# Cysteine synthase (cysK) in Staphylococcus aureus [A0A0H2XFQ3]

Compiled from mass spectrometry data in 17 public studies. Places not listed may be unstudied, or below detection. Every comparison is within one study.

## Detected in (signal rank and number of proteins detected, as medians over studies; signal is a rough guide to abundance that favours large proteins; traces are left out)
  cultured cells | no. 59 of 1200 (13 studies, middle half 17 to 98)

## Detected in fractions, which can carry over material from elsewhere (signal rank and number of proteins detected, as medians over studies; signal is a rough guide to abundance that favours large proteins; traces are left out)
  cultured cells, cytoplasm | no. 12 of 730 (1 study)
  cultured cells, insoluble fraction | no. 65 of 600 (1 study)
  cultured cells, culture medium | no. 87 of 950 (2 studies, 81 to 93)

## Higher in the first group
  Staphylococcus aureus USA300 LAC wild-type cells grown in TSB | 500 µM 2,2-dipyridyl (6 h) vs untreated | 1.8× (n=3)
  secreted proteins from Staphylococcus aureus USA300 LAC cultures grown in TSB | 16 h vs 3 h of growth | 1.8× (n=4)

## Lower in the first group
  Staphylococcus aureus USA300 Lac (JE2) cells | 6 µM L15 (5 h) vs DMSO | 1.6× (n=4)
  secreted proteins from Staphylococcus aureus USA300 LAC cultures grown in TSB | 6 h vs 3 h of growth | 1.7× (n=4)
  Staphylococcus aureus JE2 (MRSA) cultures grown on agar | growth in milk vs growth on BHI | 4.3× (n=5)
  Staphylococcus aureus JE2 (MRSA) cultures grown on agar | growth in milk vs growth on bovine serum | 5.1× (n=5)

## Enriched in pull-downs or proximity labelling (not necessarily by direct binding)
  probe-labelled proteins enriched from live Staphylococcus aureus USA300 TnpdxS cells | PL3 probe enrichment vs DMSO, both with Staudinger ligation | 2.2× (n=3)
  probe-labelled proteins enriched from live Staphylococcus aureus USA300 TnpdxS cells | PL11 probe enrichment vs DMSO | 5.7× (n=3)